## Homo sapiens COL6A2 Collagen alpha-2(VI) chain [P12110] (entries 1 to 264 of 792)

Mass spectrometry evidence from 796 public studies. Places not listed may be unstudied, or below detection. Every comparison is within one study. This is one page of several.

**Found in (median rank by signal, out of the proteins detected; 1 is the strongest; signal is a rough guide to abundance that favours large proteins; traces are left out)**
- temporal artery	rank 1 of 4200 (1 study)
- occipital artery	rank 2 of 4200 (1 study)
- cartilage chondrocytes	rank 6 of 3100 (1 study)
- alveolar type 2 epithelial cells	rank 7 of 2600 (1 study)
- dermis	rank 10 of 2300 (3 studies, 10 to 69)
- lentoid bodies	rank 22 of 8700 (1 study)
- aortic valve	rank 17 of 3800 (1 study)
- mammary gland	rank 9 of 950 (1 study)
- thoracic aorta	rank 25 of 6800 (1 study)
- breast lobules	rank 10 of 900 (1 study)
- synovial membrane	rank 28 of 7000 (1 study)
- breast	rank 18 of 2300 (6 studies, 7 to 44)
- arterial media	rank 10 of 670 (1 study)
- outer annulus fibrosus	rank 16 of 1500 (1 study)
- subcutaneous adipose tissue	rank 23 of 3100 (4 studies, 18 to 410)
- placental villi	rank 24 of 3200 (1 study)
- placental villi (Homo sapiens with Zika virus)	rank 24 of 3200 (1 study)
- urinary bladder	rank 28 of 3100 (2 studies, 24 to 31)
- fibroblastic foci	rank 24 of 2000 (2 studies, 20 to 27)
- appendix	rank 25 of 2000 (1 study)
- Burkitt lymphoma tumor	rank 41 of 4900 (1 study)
- ovary	rank 40 of 3600 (2 studies, 25 to 54)
- amnion	rank 31 of 2100 (1 study)
- inner annulus fibrosus	rank 21 of 970 (1 study)
- pancreatic tumor stroma	rank 30 of 1900 (1 study)
- pancreatic stroma	rank 31 of 2000 (1 study)
- medulloblastoma tumor	rank 63 of 8300 (1 study)
- NP/inner annulus fibrosus	rank 22 of 990 (1 study)
- annulus fibrosus	rank 7 of 100 (1 study)
- mature scar	rank 30 of 1400 (1 study)
- umbilical artery	rank 18 of 500 (1 study)
- skin	rank 34 of 1800 (15 studies, middle half 24 to 69)
- ileum	rank 50 of 3500 (1 study)
- midbrain organoids	rank 67 of 6300 (1 study)
- peripheral nerve	rank 18 of 450 (1 study)
- bone marrow-derived mesenchymal stromal cells	rank 22 of 650 (1 study)
- craniopharyngioma	rank 52 of 3600 (1 study)
- decidua	rank 38 of 1900 (1 study)
- right atrial appendage	rank 55 of 3900 (1 study)
- uterosacral ligament	rank 26 of 870 (1 study)
- left atrial appendage	rank 42 of 2200 (1 study)
- olfactory mucosa	rank 52 of 3300 (1 study)
- exocrine pancreas parenchyma	rank 45 of 2500 (1 study)
- prostate	rank 46 of 2500 (5 studies, 15 to 730)
- mitral valve	rank 40 of 1900 (2 studies)
- palmar fascia	rank 12 of 160 (1 study)
- articular chondrocytes	rank 60 of 4000 (2 studies, 15 to 100)
- skin dermal-epidermal junction	rank 30 of 920 (1 study)
- breast tumor	rank 56 of 3100 (8 studies, middle half 43 to 87)
- cultured adipocytes	rank 81 of 6000 (1 study)
- metastatic pancreatic ductal adenocarcinoma tumor	rank 89 of 7000 (1 study)
- gastric tumor stroma	rank 42 of 1500 (1 study)
- intracranial artery	rank 22 of 420 (1 study)
- fibroblasts (Homo sapiens with Human betaherpesvirus 5)	rank 91 of 6900 (1 study)
- medulloblastoma	rank 100 of 7700 (2 studies, 55 to 140)
- femoral artery	rank 71 of 3600 (1 study)
- melanoma	rank 94 of 6100 (2 studies, 64 to 120)
- muscle-tendon tissue	rank 69 of 3000 (1 study)
- pancreatic neuroendocrine neoplasm	rank 110 of 7000 (1 study)
- sural nerve	rank 39 of 920 (1 study)
- ovarian carcinoma	rank 86 of 4400 (1 study)
- pancreatic tumor	rank 96 of 5100 (4 studies, 81 to 380)
- bone marrow mesenchymal stem cells	rank 100 of 5500 (2 studies, 67 to 140)
- Tig120 fibroblasts	rank 81 of 3500 (1 study)
- nucleus pulposus	rank 30 of 450 (2 studies, 22 to 39)
- glomerulus	rank 58 of 1600 (6 studies, 26 to 77)
- adipose-derived mesenchymal stromal cells	rank 11 of 57 (1 study)
- colon	rank 90 of 3500 (10 studies, middle half 45 to 130)
- transplanted colon organoids	rank 100 of 4700 (1 study)
- lung alveoli	rank 63 of 1700 (1 study)
- colorectal tumor	rank 98 of 4000 (5 studies, 63 to 640)
- articular cartilage superficial zone	rank 17 of 120 (1 study)
- abdominal aorta	rank 38 of 600 (1 study)
- peritoneum	rank 28 of 320 (1 study)
- lung tumor	rank 110 of 4700 (5 studies, 61 to 680)
- anus	rank 81 of 2600 (1 study)
- oral squamous cell carcinoma	rank 110 of 4600 (1 study)
- terminal ileum	rank 64 of 1500 (1 study)
- kidney tubulointerstitium	rank 140 of 6800 (1 study)
- visceral adipose tissue	rank 82 of 2300 (3 studies, 36 to 660)
- osteoblasts	rank 150 of 7100 (1 study)
- trigeminal ganglion	rank 84 of 2300 (1 study)
- SGBS preadipocytes	rank 90 of 2600 (1 study)
- myospheres	rank 88 of 2500 (1 study)
- sonicate fluid	rank 93 of 2700 (1 study)
- lung adenocarcinoma	rank 130 of 4800 (2 studies, 92 to 160)
- thyroid gland	rank 120 of 4000 (3 studies, 20 to 220)
- nasal mucosa	rank 90 of 2400 (2 studies, 83 to 97)
- exocrine pancreas	rank 150 of 6700 (1 study)
- chorionic villi	rank 64 of 1100 (2 studies, 18 to 110)
- adrenal gland	rank 150 of 6300 (3 studies, 16 to 210)
- liver metastasis	rank 170 of 7000 (1 study)
- gingiva	rank 76 of 1400 (1 study)
- paraganglioma	rank 120 of 3500 (1 study)
- distal colon	rank 84 of 1600 (1 study)
- duodenum	rank 78 of 1300 (2 studies)
- ovarian tumor	rank 180 of 7300 (3 studies, 77 to 700)
- heart	rank 110 of 2400 (6 studies, 47 to 360)
- colon submucosa/wall	rank 120 of 3000 (1 study)
- iPSC-derived skeletal muscle cells	rank 76 of 1200 (1 study)
- myocardium	rank 120 of 2800 (1 study)
- tumor	rank 180 of 6200 (1 study)
- proximal colon	rank 89 of 1600 (1 study)
- coronary artery	rank 68 of 880 (1 study)
- left atrium	rank 170 of 5300 (1 study)
- seminal vesicle	rank 99 of 1800 (1 study)
- HFFF-TERT fibroblasts	rank 190 of 6900 (2 studies, 140 to 240)
- kidney tubules	rank 170 of 5000 (1 study)
- vestibular schwannoma	rank 55 of 530 (1 study)
- thyroid	rank 110 of 1900 (3 studies, 97 to 160)
- tonsil	rank 150 of 3600 (2 studies, 120 to 180)
- articular cartilage	rank 62 of 630 (3 studies, 18 to 99)
- alveoli	rank 94 of 1400 (1 study)
- lung fibroblasts on scaffold	rank 50 of 390 (1 study)
- gingival fibroblasts (Homo sapiens with Human alphaherpesvirus 1)	rank 180 of 5200 (1 study)
- glomeruli	rank 72 of 790 (5 studies, 40 to 250)
- gastric tumor tissue immune cells	rank 100 of 1600 (1 study)
- head and neck squamous cell carcinoma tumor	rank 250 of 9200 (1 study)
- cartilage	rank 66 of 620 (1 study)
- interventricular septum	rank 200 of 5400 (1 study)
- carotid atherosclerotic plaque	rank 150 of 3000 (2 studies, 35 to 260)
- lymph node	rank 120 of 2000 (1 study)
- HFF-1 cells (Homo sapiens with Human betaherpesvirus 5)	rank 200 of 5100 (1 study)
- pleura	rank 210 of 5500 (1 study)
- pancreatic islets	rank 200 of 4700 (3 studies, 79 to 400)
- colorectal adenoma	rank 210 of 5200 (2 studies, 180 to 250)
- left ventricle	rank 210 of 5000 (5 studies, 180 to 340)
- HFFF2 cells	rank 240 of 6700 (1 study)
- pancreatic tumor epithelium	rank 170 of 3200 (1 study)
- TIG-3 cells	rank 250 of 6700 (1 study)
- iris	rank 160 of 2800 (1 study)
- ascending colon	rank 150 of 2300 (1 study)
- melanoma tumor	rank 160 of 2700 (1 study)
- epidermis of skin equivalent	rank 190 of 3700 (1 study)
- outer foreskin	rank 78 of 600 (1 study)
- fibroblasts (Homo sapiens with Murine respirovirus)	rank 280 of 7300 (1 study)
- tubulointerstitium	rank 120 of 1300 (1 study)
- mesangial cells	rank 280 of 6800 (1 study)
- articular cartilage middle zone	rank 35 of 110 (1 study)
- colon mucosa	rank 210 of 3700 (4 studies, 48 to 330)
- intestine	rank 160 of 2400 (2 studies, 120 to 210)
- fibroblasts	rank 260 of 5700 (6 studies, 55 to 390)
- jaw bone	rank 47 of 190 (1 study)
- HFF-1 cells (Homo sapiens with Monkeypox virus)	rank 190 of 3000 (1 study)
- oral squamous cell carcinoma tissue	rank 150 of 1700 (1 study)
- skull bone marrow	rank 240 of 4300 (1 study)
- cerebral arteries	rank 76 of 430 (1 study)
- inner foreskin	rank 91 of 580 (1 study)
- DKFZ-BT40 cells	rank 290 of 5600 (1 study)
- meningioma	rank 120 of 1100 (3 studies, 50 to 400)
- skull	rank 250 of 4200 (2 studies, 120 to 370)
- DKFZ-BT66 cells	rank 290 of 5700 (1 study)
- HFFF-TERT fibroblasts (Homo sapiens with Vaccinia virus)	rank 320 of 6900 (2 studies, 230 to 410)
- foreskin fibroblasts	rank 210 of 3000 (3 studies, 97 to 580)
- lung	rank 210 of 2900 (12 studies, middle half 32 to 440)
- spleen	rank 230 of 3200 (1 study)
- metastatic tumor	rank 180 of 2100 (1 study)
- cardiac microtissue	rank 230 of 3300 (1 study)
- right atrium	rank 290 of 5200 (2 studies, 260 to 320)
- bone marrow stromal stem cells	rank 250 of 3700 (1 study)
- adrenal medulla	rank 210 of 2400 (1 study)
- 1BR3-hTERT cells	rank 360 of 7400 (1 study)
- HFF-1 cells	rank 300 of 4700 (4 studies, 190 to 930)
- epithelium overlying fibroblastic foci	rank 220 of 2500 (1 study)
- articular cartilage deep zone	rank 44 of 99 (1 study)
- carotid artery	rank 160 of 1200 (2 studies, 100 to 220)
- dental pulp stem cells	rank 310 of 4400 (1 study)
- iPSC-derived cardioids	rank 330 of 4600 (1 study)
- HFFF-TERT fibroblasts (Homo sapiens with Human betaherpesvirus 5)	rank 400 of 7000 (2 studies, 300 to 510)
- pancreas	rank 250 of 2600 (7 studies, 120 to 790)
- dermal fibroblasts	rank 360 of 5300 (10 studies, middle half 280 to 550)
- vertebral bone	rank 95 of 360 (1 study)
- 3D bone model	rank 300 of 3300 (1 study)
- heart left ventricle	rank 290 of 3100 (5 studies, 200 to 390)
- kidney	rank 280 of 3000 (9 studies, middle half 180 to 520)
- skeletal muscle fibers	rank 240 of 2200 (7 studies, 160 to 1000)
- skeletal muscle	rank 240 of 2100 (17 studies, middle half 120 to 290)
- liver spheroids	rank 410 of 5900 (1 study)
- type 2 skeletal muscle fibers	rank 240 of 1900 (1 study)
- placenta barrier model	rank 460 of 7000 (1 study)
- meibomian gland carcinoma cells	rank 340 of 3800 (1 study)
- type 1 skeletal muscle fibers	rank 250 of 1900 (1 study)
- choroid plexus organoids	rank 450 of 6300 (1 study)
- bone marrow mesenchymal stromal cells	rank 410 of 4800 (2 studies, 380 to 440)
- BJ-5ta cells	rank 480 of 6400 (1 study)
- skin fibroblasts	rank 370 of 3900 (10 studies, middle half 200 to 510)
- esophagus	rank 350 of 3400 (5 studies, 65 to 980)
- synovial fibroblasts	rank 380 of 4100 (2 studies, 240 to 530)
- fibroblasts (Homo sapiens with human cytomegalovirus)	rank 490 of 6600 (1 study)
- bone marrow mesenchymal progenitor cells	rank 360 of 3500 (1 study)
- teratoma	rank 360 of 3400 (1 study)
- astrocytes (Homo sapiens with Human immunodeficiency virus 1 with Severe acute respiratory syndrome coronavirus 2)	rank 470 of 5600 (1 study)
- kidney cortex	rank 360 of 3100 (3 studies, 170 to 380)
- rectal cancer	rank 410 of 4000 (1 study)
- IMR-90 cells	rank 570 of 7500 (1 study)
- adipose-derived stem cells	rank 370 of 3100 (1 study)
- cancer-associated fibroblasts	rank 540 of 6700 (2 studies, 83 to 1000)
- HCA2 fibroblasts	rank 300 of 2000 (1 study)
- hepatic stellate cells	rank 530 of 6400 (1 study)
- pelvis	rank 490 of 5400 (1 study)
- meninges	rank 350 of 2800 (2 studies, 27 to 680)
- ileal surface epithelium	rank 220 of 1100 (1 study)
- urine	rank 270 of 1500 (5 studies, 140 to 690)
- HFF cells infected with parasites (Toxoplasma gondii with Homo sapiens)	rank 440 of 4000 (1 study)
- infrarenal aorta	rank 340 of 2300 (1 study)
- intervertebral disc	rank 190 of 750 (2 studies, 40 to 350)
- astrocytes (Homo sapiens with Severe acute respiratory syndrome coronavirus 2)	rank 540 of 5600 (1 study)
- HFFF-TERT fibroblasts (Homo sapiens with human cytomegalovirus)	rank 550 of 5800 (1 study)
- valve interstitial cells	rank 640 of 7600 (1 study)
- cytotrophoblast progenitor cells	rank 400 of 2900 (1 study)
- liver	rank 510 of 4700 (21 studies, middle half 340 to 790)
- bone marrow stromal cells	rank 400 of 2800 (2 studies, 120 to 690)
- coronary artery smooth muscle cells	rank 460 of 3600 (2 studies, 320 to 610)
- vertebral bone marrow	rank 220 of 760 (1 study)
- bile duct	rank 420 of 2800 (2 studies, 42 to 790)
- brown adipocytes	rank 440 of 3100 (1 study)
- cardiac fibroblasts	rank 450 of 3200 (2 studies, 290 to 620)
- cortex-derived Silk-Ovarioids	rank 190 of 580 (1 study)
- pancreatic duct-like organoids	rank 510 of 3900 (1 study)
- vertebra	rank 630 of 5700 (1 study)
- colon goblet cells	rank 690 of 6800 (1 study)
- medulla-derived Silk-Ovarioids	rank 200 of 580 (1 study)
- mesenchymal stem cells	rank 590 of 4800 (4 studies, 52 to 1200)
- osteosarcoma cells	rank 720 of 7100 (1 study)
- olfactory neuroepithelial cells	rank 470 of 2900 (1 study)
- MRC-5 cells	rank 510 of 3500 (3 studies, 20 to 700)
- 1321N1 cells	rank 940 of 11000 (1 study)
- adipocytes	rank 560 of 3700 (2 studies, 260 to 860)
- placenta	rank 360 of 1500 (2 studies, 150 to 570)
- small airway	rank 470 of 2600 (1 study)
- aortic smooth muscle cells	rank 710 of 5300 (1 study)
- WI-38 cells	rank 490 of 2500 (1 study)
- left ventricle myocardium	rank 520 of 2700 (2 studies, 75 to 960)
- amniotic fluid	rank 410 of 1700 (2 studies, 400 to 430)
- glioblastoma	rank 570 of 3200 (7 studies, 270 to 2300)
- Hs68 cells	rank 350 of 1200 (1 study)
- testicular peritubular cells	rank 520 of 2600 (2 studies, 510 to 530)
- hippocampal graft (Homo sapiens with Mus musculus)	rank 900 of 7600 (1 study)
- olfactory bulb	rank 570 of 3000 (2 studies, 570 to 580)
- hTERT-BJ-5ta fibroblasts	rank 500 of 2300 (1 study)
- esophageal epithelium	rank 530 of 2500 (1 study)
- pelvis bone marrow	rank 790 of 5500 (1 study)
- MRC-5 cells (Homo sapiens with Simian adenovirus Y25 with Severe acute respiratory syndrome coronavirus 2)	rank 830 of 5900 (1 study)
- kidney organoids	rank 670 of 3800 (2 studies, 640 to 700)
- brain capillary	rank 220 of 390 (1 study)
- soleus muscle	rank 760 of 4700 (2 studies, 220 to 1300)
- dental pulp	rank 330 of 870 (1 study)
- vertebra bone marrow	rank 840 of 5400 (1 study)
- HFFF2 cells (Homo sapiens with Human betaherpesvirus 5)	rank 980 of 6800 (1 study)
- jejunal mucosa	rank 980 of 6400 (1 study)
- 2102Ep cells	rank 690 of 3200 (1 study)
- skeletal muscle myotubes	rank 720 of 3400 (2 studies, 660 to 770)
- liver endothelial cells	rank 1100 of 8400 (1 study)
- astrocytes	rank 890 of 4800 (2 studies, 420 to 1400)
- seminal plasma	rank 370 of 780 (1 study)
- trophectoderm stem cells	rank 730 of 3000 (1 study)
- semen	rank 480 of 1300 (2 studies, 340 to 610)
- liver sinusoidal endothelial cells	rank 1100 of 6800 (1 study)
- pericytes (Homo sapiens with Severe acute respiratory syndrome coronavirus 2)	rank 1100 of 6500 (1 study)
- Hs 578T cells	rank 1000 of 5600 (2 studies, 280 to 1800)
- brainstem	rank 870 of 4000 (1 study)
- tumor pericytes	rank 1000 of 5600 (1 study)
- iPSC-derived podocytes	rank 810 of 3400 (1 study)
- HFE145 cells	rank 680 of 2400 (1 study)